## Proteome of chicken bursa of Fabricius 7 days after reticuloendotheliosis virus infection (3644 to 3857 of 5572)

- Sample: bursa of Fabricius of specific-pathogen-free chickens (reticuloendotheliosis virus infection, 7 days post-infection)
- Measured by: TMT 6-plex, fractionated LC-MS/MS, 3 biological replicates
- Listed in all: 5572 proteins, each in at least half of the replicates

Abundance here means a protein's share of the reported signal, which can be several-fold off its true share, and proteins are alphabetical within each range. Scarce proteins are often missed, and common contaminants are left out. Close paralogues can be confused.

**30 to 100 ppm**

| gene | accession | name |
| --- | --- | --- |
| A0A1D5NWF0 | A0A1D5NWF0 | Bromodomain PHD finger transcription factor(predicted) |
| A0A1D5PNX5 | A0A1D5PNX5 | Granulin precursor(predicted) |
| A0A3Q2TS86 | A0A3Q2TS86 | DNA_pol_E_B domain-containing protein |
| A0A3Q2U6C2 | A0A3Q2U6C2 | SH3 domain-containing protein |
| A0A3Q2U7L8 | A0A3Q2U7L8 | Ig-like domain-containing protein |
| A0A3Q2U9M3 | A0A3Q2U9M3 | Ig-like domain-containing protein |
| A0A3Q2U9R9 | A0A3Q2U9R9 | Biotin carboxylation domain-containing protein |
| A0A3Q2UD05 | A0A3Q2UD05 | DNA-directed RNA polymerase subunit |
| A0A3Q2UFU4 | A0A3Q2UFU4 | Helicase ATP-binding domain-containing protein(predicted) |
| A0A3Q3AVA4 | A0A3Q3AVA4 | General transcription factor IIi(predicted) |
| ABCA9 | A0A3Q2UFZ8 | ATP-binding cassette sub-family A member 9 (Fragment)(predicted) |
| ABCB8 | A0A1D5P356 | ATP binding cassette subfamily B member 8 |
| ABCD3 | Q5F4B9 | ATP binding cassette subfamily D member 3(predicted) |
| ABHD12B | F1NMM5 | AB hydrolase-1 domain-containing protein |
| ABLIM1 | E1BS96 | Actin binding LIM protein 1(predicted) |
| ACBD5 | Q5ZHQ6 | Acyl-CoA-binding domain-containing protein 5 |
| ACYP1 | P07032 | Acylphosphatase-1 |
| ADPRS | Q5ZI51 | ADP-ribosylhydrolase ARH3 |
| AGK | E1BTF5 | Acylglycerol kinase |
| AIMP2 | F1NSQ1 | Aminoacyl tRNA synthetase complex interacting multifunctional protein 2 |
| akr | Q90W83 | Aldo-keto reductase |
| AMACR | F1NKY1 | Alpha-methylacyl-CoA racemase(predicted) |
| ANO5 | F1NN74 | Anoctamin |
| AQP3 | F1NWH5 | Aquaporin 3 (Gill blood group) |
| ARHGEF18 | F1NJU1 | Rho guanine nucleotide exchange factor 18 (Fragment)(predicted) |
| ARHGEF7 | A0A3Q3API9 | Rho guanine nucleotide exchange factor 7 |
| ARL8B | F1P0Z7 | ADP ribosylation factor like GTPase 8B |
| ARMC1 | Q5ZMQ0 | Armadillo repeat-containing protein 1 |
| ASCC1 | A0A1D5PKQ5 | Activating signal cointegrator 1 complex subunit 1 |
| ATAD3B | A0A1D5PVA4 | ATPase family AAA domain containing 3A |
| B9D2 | A0A3Q2UEW0 | RNase_PH domain-containing protein |
| BABAM2 | Q5ZML0 | BRISC and BRCA1-A complex member 2 |
| BANF1 | A0A1D5NXY4 | Barrier to autointegration factor 1 |
| BCAR1 | A0A1D5P1L0 | BCAR1 scaffold protein, Cas family member |
| BCAS2 | E1BTS4 | BCAS2 pre-mRNA processing factor(predicted) |
| BCL6 | Q5ZM39 | B-cell lymphoma 6 protein homolog |
| BCOR | A0A1D5P4Z3 | BCL6 corepressor |
| BNIP2 | F1NEC1 | BCL2 interacting protein 2 |
| BOD1 | A0A1D5PDN5 | Biorientation of chromosomes in cell division protein 1 (Fragment)(predicted) |
| BYSL | F1NPV8 | Bystin like |
| C11H19orf12 | F1NQ90 | Protein C19orf12(predicted) |
| C2CD2L | A0A1D5P2C1 | SMP_C2CD2L domain-containing protein |
| CABIN1 | A0A1D5PK58 | Calcineurin binding protein 1 |
| CAMK1 | A0A1D5PN24 | Calcium/calmodulin dependent protein kinase I |
| CAPN15 | E1BTA8 | Calpain 15 |
| CD34 | E1BUT3 | CD34 molecule |
| CDKN1B | Q8JIV2 | Cyclin-dependent kinase inhibitor p27 Kip1 |
| CECR1 | F1NML7 | CECR1(predicted) |
| CENPN | Q1T765 | Centromere protein N |
| CEP55 | E1C2P7 | Centrosomal protein 55 |
| CHD2 | A0A1D5PMQ3 | Chromodomain helicase DNA binding protein 2, transcript variant X1(predicted) |
| CHST2 | A0A1D5NVT2 | Sulfotransferase |
| CKAP2L | A0A3Q2U055 | Cytoskeleton associated protein 2 like |
| CLCN7 | A0A1D5PP90 | Chloride channel protein |
| CTTNBP2NL | A0A1D5PTS2 | CTTNBP2 N-terminal like |
| CYGB | Q5QRU7 | Cytoglobin |
| CYP20A1 | A0A1D5PTH2 | Cytochrome P450 family 20 subfamily A member 1 |
| CZH9orf64 | E1C455 | Queuosine salvage protein |
| DAP | Q5ZI52 | Death associated protein 1 |
| DDX28 | A0A3Q2UDD3 | DEAD-box helicase 28 |
| DDX47 | Q5ZLB0 | DEAD-box helicase 47(predicted) |
| DEF6 | F1NH72 | DEF6 guanine nucleotide exchange factor |
| DENND1A | A0A3Q3AIE6 | DENN domain containing 1A |
| DNAJC5 | A0A1D5P9L6 | J domain-containing protein |
| DPH2 | Q5ZKI2 | 2-(3-amino-3-carboxypropyl)histidine synthase subunit 2 |
| DPP4 | A0A1D5PJA5 | Dipeptidyl peptidase 4 isoform A(predicted) |
| DPYD | E1C4J1 | Dihydropyrimidine dehydrogenase |
| DUS3L | F1NGP4 | tRNA-dihydrouridine(47) synthase |
| E1BTB7 | E1BTB7 | C1q domain-containing protein |
| E1C0V8 | E1C0V8 | CortBP2 domain-containing protein (Fragment)(predicted) |
| E2F4 | Q5ZJU1 | E2F transcription factor 4 |
| ENAH | A0A3S5ZPV2 | WH1 domain-containing protein |
| ENGASE | P0C7A1 | Cytosolic endo-beta-N-acetylglucosaminidase |
| ENPP4 | A0A1D5NYD5 | Ectonucleotide pyrophosphatase/phosphodiesterase 4(predicted) |
| EPHX2 | A0A1D6UPS7 | AB hydrolase-1 domain-containing protein |
| ERGIC2 | E1C3D3 | ERGIC and golgi 2(predicted) |
| EXOSC2 | A0A1L1RZU7 | S1 domain-containing protein |
| F1NHR6 | F1NHR6 | Zinc finger CCCH-type, RNA binding motif and serine/arginine rich 2 |
| FAM234A | A0A1D5P6S9 | Family with sequence similarity 234 member A |
| FAM83H | A0A1D5PUM9 | Family with sequence similarity 83 member H |
| FANCI | F1P1Z1 | Fanconi anemia complementation group I(predicted) |
| FBXO21 | F1NDZ7 | F-box protein 21 |
| FIGNL1 | A0A3Q2U8Z9 | Fidgetin like 1 |
| GANC | E1BTT7 | Gal_mutarotas_2 domain-containing protein |
| GGACT | A0A3Q2U3N8 | Gamma-glutamylaminecyclotransferase |
| GKAP1 | A0A1D5PY43 | G kinase anchoring protein 1 |
| GLRX | F1NBA4 | Glutaredoxin-1 |
| GSDMA | H9L060 | PCI domain-containing protein (Fragment)(predicted) |
| GTF3C5 | F1NUA4 | General transcription factor IIIC subunit 5(predicted) |
| GYPC | F1NCK8 | Glycophorin C |
| HIP1R | A0A1D5PCR1 | Huntingtin interacting protein 1 related(predicted) |
| HSPA13 | F1ND59 | Heat shock protein family A (Hsp70) member 13(predicted) |
| IDUA | Q5F366 | Alpha-L-iduronidase(predicted) |
| IKBKB | A0A1D5PFV1 | Protein kinase domain-containing protein |
| IMP4 | R4GJA5 | Brix domain-containing protein |
| IMPA2 | F1P0Q6 | Inositol-1-monophosphatase |
| JMJD1C | F1N9P6 | JmjC domain-containing protein |
| KCNAB2 | A0A3Q2U9T0 | Potassium voltage-gated channel subfamily A regulatory beta subunit 2 |
| KIN | A0A3Q2UF49 | Kin17 DNA and RNA binding protein |
| KLHL6 | F1P3D7 | BTB domain-containing protein |
| KMT2D | A0A1D5PFQ4 | Lysine methyltransferase 2D |
| KNG1 | A0A1L1RNR4 | Kininogen 1 |
| LAMP1 | P05300 | Lysosome-associated membrane glycoprotein 1 |
| LANCL1 | A0A1D5PYA4 | LanC like 1(predicted) |
| LARS2 | A0A1D5NTZ8 | Leucyl-tRNA synthetase 2, mitochondrial |
| LMBRD2 | Q5F3F5 | G-protein coupled receptor-associated protein LMBRD2 |
| LOC101748581 | A0A3Q2U488 | Ig-like domain-containing protein |
| LOC107051359 | A0A3Q2UBG0 | N-acetylglucosamine kinase(predicted) |
| LOC112533501 | A0A3Q3ALM7 | Ig-like domain-containing protein(predicted) |
| LOC421792 | Q5ZI12 | Rhodanese domain-containing protein |
| LOC429682 | A0A1D5PHT2 | AIG1-type G domain-containing protein |
| LRRC8A | E1BQK4 | Leucine rich repeat containing 8 VRAC subunit A |
| LSM12 | Q5ZML5 | Protein LSM12 |
| LZIC | Q5ZKW2 | Protein LZIC |
| MAP2 | A0A3Q2U4G6 | Microtubule-associated protein |
| MAP2K5 | F1NU31 | Mitogen-activated protein kinase kinase 5(predicted) |
| MARK3 | A0A3Q2UAK5 | Non-specific serine/threonine protein kinase |
| MAU2 | F1N9E5 | MAU2 sister chromatid cohesion factor |
| MAVS | A0A3Q3ANE2 | CARD_2 domain-containing protein |
| MCRIP1 | Q5ZIU1 | Mapk-regulated corepressor-interacting protein 1 |
| MED15 | F1P1D8 | Mediator of RNA polymerase II transcription subunit 15 |
| MLA3A | A0A1D5P9E8 | EMAP like 3 |
| MRPL21 | E1BWV6 | Mitochondrial ribosomal protein L21(predicted) |
| MRPL23 | F1NVZ3 | 39S ribosomal protein L23, mitochondrial(predicted) |
| MRPL30 | A0A1D5PXK1 | Ribosomal_L30 domain-containing protein |
| MRPL58 | F1NND9 | Mitochondrial ribosomal protein L58 |
| MRPS12 | A0A1D5NVZ0 | Mitochondrial ribosomal protein S12 |
| NCKAP1 | A0A3Q2UHS2 | NCK associated protein 1 |
| NDUFA2 | A0A1D5NVM2 | NADH dehydrogenase [ubiquinone] 1 alpha subcomplex subunit 2 |
| NFX1 | A0A3Q2U9Y6 | Nuclear transcription factor, X-box binding 1 |
| NFXL1 | E1C027 | Nuclear transcription factor, X-box binding like 1 |
| NKTR | A0A1D5PD89 | Natural killer cell triggering receptor |
| NR2C2AP | R4GFZ9 | Nuclear receptor 2C2 associated protein |
| NTPCR | F1NN66 | Nucleoside-triphosphatase |
| NUDT12 | E1C2E5 | Nudix hydrolase 12 |
| NUDT9 | F1NSM1 | Nudix hydrolase 9 |
| P12902 | P12902 | Non-histone chromosomal protein HMG-14A |
| PARD3 | A0A3Q3AXN1 | Par-3 family cell polarity regulator(predicted) |
| PC | A0A3Q2U983 | Lipoyl-binding domain-containing protein |
| PCMT1L | A0A1D5PTS6 | Protein-L-isoaspartate O-methyltransferase |
| PDCL3 | F1P5G4 | Phosducin domain-containing protein |
| PFDN2 | R4GME1 | Prefoldin subunit 2 |
| PGRMC1 | Q5ZKN2 | Membrane-associated progesterone receptor component 1 |
| PLCL2 | F1P354 | Phosphoinositide phospholipase C |
| PNO1 | Q5F414 | RNA-binding protein PNO1 |
| PPCS | A0A3Q2UEL1 | Phosphopantothenoylcysteine synthetase |
| PPM1H | F1P551 | Protein phosphatase, Mg2+/Mn2+ dependent 1H |
| PPP1R2 | Q5F327 | Protein phosphatase inhibitor 2(predicted) |
| PPP4R3B | A0A1D5PRX6 | SMK-1 domain-containing protein |
| PPP6C | A0A3S5ZPJ0 | Serine/threonine-protein phosphatase |
| PRMT1 | F1NJK8 | Protein arginine methyltransferase 8 |
| PRMT7 | Q5ZIB9 | Protein arginine N-methyltransferase 7 |
| PSMB2 | R4GLB3 | Proteasome subunit beta |
| PTGS1 | A0A1D5PM03 | Prostaglandin-endoperoxide synthase 1 |
| PUS1 | F1NZ90 | Pseudouridine synthase 1 |
| PXDN | A0A1D5NZQ7 | Peroxidasin |
| PYCRL | A0A1D5NV93 | Pyrroline-5-carboxylate reductase |
| QKI | Q9YH18 | KH domain-containing RNA-binding protein QKI |
| RAB11FIP5 | A0A3Q2TX66 | RAB11 family interacting protein 5(predicted) |
| RAB44 | F1P450 | EF-hand domain-containing protein |
| RECQL | F1NPI7 | ATP-dependent DNA helicase |
| RFTN2 | A0A1D5PGW5 | Raftlin family member 2(predicted) |
| RNF168 | E1BSL1 | E3 ubiquitin-protein ligase RNF168 |
| RRAGA | A0A1D5PFS2 | Ras-related GTP-binding protein |
| RUNX3 | A0A1D5P8K0 | Runt-related transcription factor |
| RWDD1 | F1NVV8 | RWD domain-containing protein |
| SCRN2 | A0A1D5PBU7 | Secernin 2 |
| SETD2 | A0A1D5NWV4 | SET domain containing 2, histone lysine methyltransferase |
| SIPA1L1 | A0A3Q2TY68 | Signal induced proliferation associated 1 like 1(predicted) |
| SLBP | Q6B7Z7 | Histone stem-loop binding protein |
| SLC20A2 | Q5F4B0 | Phosphate transporter |
| SLC2A6 | A0A3Q2UCK5 | Solute carrier family 2 member 6 |
| SMG8 | A0A1D5PH20 | Protein SMG8 (Fragment)(predicted) |
| SMPD4 | E1BQB7 | Sphingomyelin phosphodiesterase 4 |
| SMYD5 | Q5ZIZ2 | Protein-lysine N-trimethyltransferase SMYD5 |
| SPC25 | E1C4Y2 | SPC25 component of NDC80 kinetochore complex(predicted) |
| SPTLC2 | Q5ZJ96 | Aminotran_1_2 domain-containing protein |
| SRP19 | F1NQ53 | Signal recognition particle 19 |
| SRSF2 | P30352 | Serine/arginine-rich splicing factor 2 |
| SSBP3 | Q98948 | Single-stranded DNA-binding protein 3 |
| ST5 | F1N8Z5 | Suppression of tumorigenicity 5 |
| STK24 | Q5F375 | Protein kinase domain-containing protein |
| SULT1B1 | Q8JG30 | Sulfotransferase 1B1 |
| TAF3 | Q5F489 | Transcription initiation factor TFIID subunit 3 |
| TANGO2 | Q5ZI44 | Transport and golgi organization 2 homolog(predicted) |
| TAX1BP3 | F1NK54 | Tax1-binding protein 3 |
| TBC1D10A | F1NSI7 | Rab-GAP TBC domain-containing protein |
| TBC1D2B | F1NUZ2 | TBC1 domain family member 2B |
| TIMM13 | R4GGQ4 | Mitochondrial import inner membrane translocase subunit |
| TIMM23B | E1BR29 | Mitochondrial import inner membrane translocase subunit TIM23 |
| TMEM11 | Q5ZLD4 | Transmembrane protein 11, mitochondrial |
| TP63 | F1NWD0 | Tumor protein 63 (p63) |
| TRAPPC9 | A0A3Q2UHP7 | Trafficking protein particle complex 9 |
| TRIP13 | E1C6Q1 | Pachytene checkpoint protein 2 homolog |
| TROJANZ | R4GJ93 | Fibronectin type-III domain-containing protein |
| TRUB1 | A0A1D5PW26 | TruB pseudouridine synthase family member 1 |
| TSC22D1 | Q91012 | TSC22 domain family protein 1 |
| TWF1 | A0A1D5NTH5 | Twinfilin actin binding protein 1(predicted) |
| UBE2R2 | R4GIV8 | UBIQUITIN_CONJUGAT_2 domain-containing protein |
| UBE2V2 | Q5F3Z3 | Ubiquitin-conjugating enzyme E2 variant 2 |
| UBLCP1 | Q5ZJJ8 | Ubiquitin-like domain-containing CTD phosphatase 1 |
| UBN2 | F1NK53 | Ubinuclein 2(predicted) |
| UFC1 | A0A3Q2TVX8 | Ubiquitin-fold modifier-conjugating enzyme 1(predicted) |
| USP36 | A0A1D5PBB7 | Ubiquitin specific peptidase 36 |
| USP48 | Q5ZM45 | Ubiquitin carboxyl-terminal hydrolase 48 |
| VANGL1 | E1C1K5 | Vang-like protein |
| VPS50 | Q5ZKV9 | Syndetin |
| XPO6 | A0A1D5PKA8 | Exportin 6 |
| ZBTB33 | F6U492 | Zinc finger and BTB domain containing 33 |
| ZC2HC1A | A0A1D5PFA1 | Zinc finger C2HC-type containing 1A |
| ZFAND6 | E1BYN2 | Zinc finger AN1-type containing 6(predicted) |
| ZMYM4 | A0A1D5PSG6 | Zinc finger MYM-type protein 4 isoform C(predicted) |
| ZNF148 | E1BQG2 | Zinc finger protein 148 |
| ZNHIT6 | E1BRD0 | Zinc finger HIT-type containing 6 |